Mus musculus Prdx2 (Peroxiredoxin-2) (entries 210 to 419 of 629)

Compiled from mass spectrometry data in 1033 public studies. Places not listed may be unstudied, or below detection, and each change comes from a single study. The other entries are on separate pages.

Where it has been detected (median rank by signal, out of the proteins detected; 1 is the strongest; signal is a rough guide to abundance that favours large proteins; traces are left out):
* bone marrow-derived dendritic cells [rank 220 of 2900 (2 studies, 190 to 260)]
* colon secretory progenitor cells [rank 140 of 1100 (1 study)]
* left atrium [rank 300 of 5300 (2 studies, 100 to 510)]
* gastrocnemius muscle [rank 200 of 2300 (8 studies, middle half 170 to 260)]
* thalamus [rank 310 of 5200 (2 studies, 240 to 380)]
* aortic root [rank 210 of 2400 (1 study)]
* kidney tubules [rank 340 of 6100 (2 studies, 310 to 360)]
* skeletal muscle [rank 240 of 3000 (18 studies, middle half 160 to 310)]
* ventral tegmental area [rank 250 of 3200 (1 study)]
* quadriceps muscle [rank 240 of 3100 (3 studies, 200 to 370)]
* type II pneumocytes [rank 180 of 1600 (1 study)]
* liver sinusoidal endothelial cells [rank 360 of 6500 (1 study)]
* ileum (Mus musculus with Schistosoma mansoni) [rank 140 of 1100 (1 study)]
* Purkinje cells [rank 230 of 2600 (1 study)]
* intestine [rank 350 of 6000 (4 studies, 160 to 580)]
* gonadal white adipocytes [rank 390 of 7600 (1 study)]
* Paneth cells (Mus musculus with Salmonella enterica) [rank 310 of 4600 (1 study)]
* mIMCD-3 cells [rank 320 of 5100 (2 studies, 220 to 420)]
* CLU177 cells [rank 290 of 4100 (1 study)]
* activated B cells [rank 410 of 7800 (2 studies, 350 to 470)]
* natural killer cells [rank 310 of 4600 (2 studies, 300 to 320)]
* hepatoma cells [rank 430 of 8600 (1 study)]
* gonadal white adipose tissue [rank 150 of 1000 (1 study)]
* peritoneal mast cells [rank 320 of 4700 (1 study)]
* T cells [rank 330 of 5100 (4 studies, 250 to 440)]
* prefrontal cortex [rank 350 of 5600 (4 studies, 210 to 540)]
* bone marrow-derived macrophages [rank 280 of 3600 (13 studies, middle half 180 to 360)]
* podocytes [rank 350 of 5500 (2 studies, 260 to 430)]
* Y1 cells [rank 270 of 3400 (1 study)]
* macrophages [rank 350 of 5500 (2 studies, 250 to 460)]
* submandibular gland [rank 300 of 3900 (1 study)]
* spleen B cells [rank 370 of 5900 (2 studies, 360 to 370)]
* ventral mesencephalon [rank 180 of 1500 (1 study)]
* small intestine [rank 350 of 5200 (3 studies, 120 to 610)]
* kidney abscess (Mus musculus with Staphylococcus aureus) [rank 220 of 2100 (1 study)]
* nucleus accumbens [rank 200 of 1700 (4 studies, 100 to 210)]
* periodontal ligament [rank 110 of 500 (1 study)]
* abscess interface (Mus musculus with Staphylococcus aureus) [rank 230 of 2200 (1 study)]
* skeletal muscle endothelial cells [rank 140 of 810 (1 study)]
* γδT17 cells [rank 380 of 6100 (1 study)]
* seminal vesicle fluid [rank 120 of 530 (2 studies, 82 to 150)]
* lung endothelial cells [rank 150 of 900 (1 study)]
* amniotic fluid [rank 120 of 530 (1 study)]
* naive CD8+ T cells [rank 350 of 4700 (2 studies, 310 to 390)]
* colon absorptive progenitor cells [rank 210 of 1600 (1 study)]
* tear fluid [rank 180 of 1300 (2 studies, 160 to 210)]
* kidney cortex [rank 210 of 1700 (2 studies, 130 to 290)]
* hematopoietic stem cells [rank 200 of 1500 (3 studies, 130 to 290)]
* tendon [rank 280 of 3000 (2 studies, 85 to 480)]
* colon enterocytes [rank 200 of 1500 (1 study)]
* cornea (Mus musculus with Homo sapiens) [rank 150 of 830 (1 study)]
* intestinal crypt (Paneth cell-enriched) [rank 160 of 1000 (1 study)]
* extensor digitorum longus muscle [rank 310 of 3400 (2 studies, 290 to 320)]
* MIN6 cells [rank 400 of 5600 (2 studies, 290 to 510)]
* cardiomyocytes [rank 210 of 1600 (4 studies, 160 to 380)]
* bone marrow pro/pre-B cells [rank 340 of 4200 (1 study)]
* liver [rank 350 of 4400 (98 studies, middle half 240 to 470)]
* cornea [rank 170 of 1000 (2 studies, 140 to 190)]
* synovial fluid [rank 240 of 2000 (1 study)]
* middle cerebral artery [rank 180 of 1100 (1 study)]
* brain interstitial fluid [rank 120 of 510 (1 study)]
* BMA3.1A7 cells [rank 410 of 5500 (1 study)]
* peritoneal exudate cells [rank 380 of 4700 (1 study)]
* Hoxb8-FL cells [rank 280 of 2600 (1 study)]
* sublingual gland [rank 350 of 3900 (1 study)]
* bronchoalveolar lavage fluid [rank 240 of 1900 (2 studies, 190 to 300)]
* monocytic MDSCs [rank 240 of 1900 (1 study)]
* cytotoxic T cells [rank 460 of 6600 (5 studies, 360 to 520)]
* blood plasma (Mus musculus with Candida albicans) [rank 120 of 450 (1 study)]
* kidney (Mus musculus with Mouse kidney parvovirus) [rank 260 of 2100 (1 study)]
* NSC-34 cells [rank 460 of 6300 (1 study)]
* intestinal crypts [rank 350 of 3800 (2 studies, 230 to 470)]
* lung tumor-derived cells [rank 240 of 1800 (1 study)]
* B cells [rank 450 of 6000 (3 studies, 200 to 1700)]
* caudate putamen [rank 220 of 1500 (1 study)]
* intestinal epithelial cells [rank 500 of 7300 (1 study)]
* urinary catheter (Mus musculus with Enterococcus faecalis) [rank 69 of 140 (1 study)]
* lung fibroblasts [rank 500 of 7100 (1 study)]
* triceps brachii muscle [rank 270 of 2000 (1 study)]
* medial forebrain bundle [rank 230 of 1500 (1 study)]
* heart endothelial cells [rank 170 of 820 (1 study)]
* gastruloids [rank 430 of 5000 (1 study)]
* J774A.1 cells [rank 470 of 5900 (1 study)]
* fibroblasts [rank 490 of 6400 (2 studies, 180 to 800)]
* tibialis anterior muscle [rank 270 of 1900 (4 studies, 160 to 460)]
* naive CD4+ T cells [rank 360 of 3500 (4 studies, 260 to 760)]
* Pfa1 embryonic fibroblasts [rank 270 of 1900 (1 study)]
* pancreatic beta cells [rank 330 of 2700 (2 studies, 120 to 540)]
* EpH4 cells [rank 270 of 1800 (1 study)]
* muscle [rank 380 of 3500 (3 studies, 260 to 400)]
* AML cells [rank 480 of 5600 (1 study)]
* cortical astrocytes [rank 400 of 3900 (2 studies, 76 to 730)]
* renal proximal tubule cells [rank 300 of 2000 (1 study)]
* immortalized macrophages [rank 390 of 3400 (2 studies, 360 to 420)]
* skin fibroblasts [rank 490 of 5400 (1 study)]
* T-cell blasts [rank 430 of 4100 (1 study)]
* glomerular endothelial cells [rank 430 of 4000 (1 study)]
* feces (microbial community with Mus musculus) [rank 180 of 750 (1 study)]
* splenic CD4+ T cells [rank 280 of 1700 (1 study)]
* superior mesenteric artery [rank 340 of 2400 (1 study)]
* sperm [rank 450 of 4200 (3 studies, 240 to 660)]
* spermatogonia [rank 540 of 5900 (2 studies, 380 to 700)]
* bone marrow monocytes [rank 450 of 4100 (1 study)]
* trachea [rank 250 of 1300 (1 study)]
* liver endothelial cells [rank 450 of 4100 (1 study)]
* intestinal villus [rank 230 of 1000 (1 study)]
* gastric epithelial cells [rank 470 of 4400 (1 study)]
* CD8+ T cells [rank 570 of 6500 (15 studies, middle half 370 to 680)]
* intestinal smooth muscle [rank 220 of 960 (1 study)]
* carotid artery [rank 130 of 300 (1 study)]
* activated T cells [rank 350 of 2300 (1 study)]
* embryonic heart ventricle [rank 160 of 500 (1 study)]
* mammary xenograft tumor (Homo sapiens with Mus musculus) [rank 660 of 8100 (1 study)]
* primary myoblasts [rank 520 of 5000 (2 studies, 360 to 690)]
* flexor digitorum brevis muscle [rank 300 of 1700 (1 study)]
* CGR8 cells [rank 570 of 6000 (1 study)]
* pulmonary artery smooth muscle cells [rank 350 of 2200 (1 study)]
* blood serum [rank 180 of 600 (4 studies, 160 to 200)]
* mesangial cells [rank 440 of 3500 (1 study)]
* Hoxb8-derived neutrophils [rank 470 of 3900 (1 study)]
* colon epithelial cells [rank 520 of 4700 (5 studies, 59 to 660)]
* ileum [rank 300 of 1600 (3 studies, 140 to 500)]
* blood plasma [rank 170 of 470 (16 studies, middle half 130 to 210)]
* small intestine epithelium [rank 500 of 4200 (2 studies, 500 to 510)]
* KPK cells [rank 480 of 3700 (1 study)]
* induced regulatory T cells [rank 490 of 3800 (1 study)]
* primary hepatocytes [rank 570 of 4900 (2 studies, 360 to 790)]
* Renca cells [rank 260 of 920 (1 study)]
* back skin dermis [rank 370 of 1900 (1 study)]
* liver-recruited macrophages [rank 590 of 4600 (1 study)]
* kidney medullary cells [rank 560 of 4200 (1 study)]
* intestinal dendritic cells [rank 220 of 580 (1 study)]
* lymph node fibroblastic reticular cells [rank 470 of 2800 (1 study)]
* cerebrospinal fluid [rank 300 of 1100 (7 studies, 200 to 380)]
* pancreatic ductal adenocarcinoma xenograft (Homo sapiens with Mus musculus) [rank 490 of 2800 (1 study)]
* ear dermis [rank 420 of 2000 (1 study)]
* Ba/F3 cells [rank 690 of 4900 (3 studies, 320 to 1000)]
* skeletal muscle fibers [rank 400 of 1700 (2 studies, 390 to 420)]
* B16 cells [rank 740 of 5600 (1 study)]
* urine [rank 460 of 2000 (1 study)]
* B16-F10 cells [rank 880 of 7400 (1 study)]
* lung neutrophils [rank 650 of 4000 (2 studies, 500 to 800)]
* hippocampal graft (Homo sapiens with Mus musculus) [rank 910 of 7600 (1 study)]
* bone marrow neutrophils [rank 670 of 4000 (3 studies, 180 to 840)]
* LLC cells [rank 800 of 5500 (1 study)]
* Th2 cells [rank 930 of 7200 (2 studies, 160 to 1700)]
* cardiac endothelial cells [rank 510 of 2100 (1 study)]
* bone marrow inflammatory monocytes [rank 950 of 6700 (1 study)]
* mast cells [rank 970 of 6600 (1 study)]
* seminal vesicle [rank 280 of 560 (1 study)]
* ML-1 cells [rank 1000 of 7000 (1 study)]
* lacrimal gland [rank 480 of 1500 (1 study)]
* Th17 cells [rank 870 of 4600 (2 studies, 110 to 1600)]
* dendritic cells [rank 300 of 560 (1 study)]
* lymph node T cells [rank 1100 of 7000 (1 study)]
* dorsal root ganglion macrophages [rank 570 of 1900 (1 study)]
* TtT/GF cells [rank 600 of 2000 (1 study)]
* spermatocytes [rank 1200 of 7000 (1 study)]
* round spermatids [rank 1100 of 6100 (2 studies, 480 to 1700)]
* alveolar type 2 cells [rank 880 of 3700 (1 study)]
* hepatocytes [rank 1100 of 5300 (4 studies, 280 to 1300)]
* colon epithelium (Mus musculus with Citrobacter rodentium) [rank 1300 of 6300 (1 study)]
* KP-1 cells [rank 1000 of 3600 (1 study)]
* feces [rank 670 of 990 (1 study)]
* muscle satellite cells [rank 1200 of 2700 (1 study)]
* activated CD4+ T cells [rank 1700 of 4600 (2 studies, 1600 to 1700)]
* N9 microglia [rank 2000 of 6300 (1 study)]
* MH22a cells [rank 2600 of 6300 (1 study)]
* colon (Mus musculus with Citrobacter rodentium) [rank 2300 of 4700 (1 study)]
* E0771 cells [rank 2600 of 6000 (1 study)]

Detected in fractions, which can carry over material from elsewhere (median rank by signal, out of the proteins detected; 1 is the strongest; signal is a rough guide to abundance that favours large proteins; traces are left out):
* cortical cultures, culture medium (Mus musculus with Human alphaherpesvirus 1) [rank 10 of 2600 (1 study)]
* cortical cultures, culture medium [rank 12 of 2500 (1 study)]
* cortical neurons, membranes [rank 17 of 1900 (1 study)]
* dental epithelium, nucleus [rank 18 of 2000 (1 study)]
* T-cell blasts, exosomes [rank 29 of 3100 (1 study)]
* C2C12 cells, cytoplasm [rank 45 of 6900 (1 study)]
* brain microvessels, microvascular fragments [rank 54 of 9100 (1 study)]
* cerebral cortex, cytosol [rank 75 of 8200 (1 study)]
* frontal cortex, synaptosomes [rank 48 of 3000 (1 study)]
* hippocampus, cytosol [rank 78 of 7800 (1 study)]
* primary neurons, culture medium [rank 20 of 470 (1 study)]
* dental epithelium, cytoplasm [rank 27 of 790 (1 study)]
* retina outer nuclear layer, outer nuclear layer [rank 55 of 3200 (1 study)]
* striatum, synaptosomes [rank 100 of 7800 (1 study)]
* astrocytes, culture medium [rank 71 of 3400 (1 study)]
* retina photoreceptor segments, photoreceptor segments [rank 72 of 3000 (1 study)]
* hippocampus, soluble fraction [rank 58 of 1500 (1 study)]
* gonadal white adipocytes, culture medium [rank 140 of 6900 (1 study)]
* 3T3-J2 fibroblasts, culture medium [rank 56 of 1100 (1 study)]
* cortical neuron neurites, neurites [rank 120 of 4500 (1 study)]
* stem cells, chromatin [rank 120 of 4300 (1 study)]
* MC38 cells, culture medium [rank 75 of 1800 (1 study)]
* fibroblasts, culture medium [rank 78 of 1900 (2 studies, 59 to 98)]
* small intestinal epithelial cells, cytosol [rank 130 of 4900 (1 study)]
* embryonic fibroblasts, cytoplasm [rank 82 of 2000 (1 study)]
* inferior colliculus, synaptosome-enriched P2 fraction [rank 130 of 4700 (1 study)]
* cortical neurons, axons [rank 66 of 1100 (1 study)]
* lung, soluble fraction [rank 87 of 1900 (1 study)]
* pancreatic cancer cells, culture medium [rank 110 of 2800 (1 study)]
* Neuro-2a cells, soluble fraction [rank 78 of 1300 (1 study)]
* hepatic stellate cells, cytosol [rank 130 of 3100 (1 study)]
* lung, extracellular vesicles [rank 130 of 2600 (1 study)]
* lung, insoluble fraction [rank 110 of 2000 (1 study)]
* bone marrow, cytoplasm [rank 240 of 7300 (1 study)]
* embryonic fibroblasts, culture medium [rank 140 of 2300 (2 studies, 130 to 140)]
* skeletal muscle, soluble fraction [rank 170 of 3100 (1 study)]
* cerebellar neurons, axons [rank 110 of 1100 (1 study)]
* brain endothelial cells, culture medium [rank 150 of 2000 (1 study)]
* cerebral cortex, synaptosomes [rank 260 of 6400 (2 studies, 180 to 350)]
* cancer-associated fibroblasts, culture medium [rank 200 of 3400 (1 study)]